TG 52:9

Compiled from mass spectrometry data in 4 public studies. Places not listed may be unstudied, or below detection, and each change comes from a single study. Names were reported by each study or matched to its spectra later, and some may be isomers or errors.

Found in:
- BT-549 cells (Homo sapiens)	1 study
- MIA PaCa-2 cells (Homo sapiens)	1 study
- cerebral cortex (Mus musculus)	1 study
- liver (Mus musculus)	1 study
- blood serum (Mus musculus)	1 study

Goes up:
- human BT-549 breast cancer cells | eleostearic acid (25 µM, 8 h) vs vehicle, both with non-targeting siRNA | 810-fold (n=3)
- human BT-549 breast cancer cells | eleostearic acid (25 µM, 8 h) vs vehicle, both with ACSL1 siRNA | 380-fold (n=3)

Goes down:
- liver of male C57BL/6J mice | aged (112 weeks) vs young (8 weeks) | 3.7-fold (n=5)